## Gallus gallus GM2 ganglioside activator (RCJMB04_14a17)

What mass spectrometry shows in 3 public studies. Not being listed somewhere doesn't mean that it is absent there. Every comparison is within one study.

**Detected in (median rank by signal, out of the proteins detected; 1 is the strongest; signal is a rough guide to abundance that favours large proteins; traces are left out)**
* midbrain — rank 1900 of 5800 (1 study)

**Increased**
* day 15 vs day 1 of chondrogenic culture, in chondrogenic micromass cultures from chicken embryonic limb bud chondroprogenitor cells: 4.8x (n=3)
* day 6 vs day 1 of chondrogenic culture, in chondrogenic micromass cultures from chicken embryonic limb bud chondroprogenitor cells: 3.6x (n=3)

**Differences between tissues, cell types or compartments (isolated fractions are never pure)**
* migrasomes (collagen) vs cell body, in Gallus gallus embryo cells: 2.3x higher (n=3)
* migrasomes (trypsin) vs cell body, in Gallus gallus embryo cells: 2.8x higher (n=2)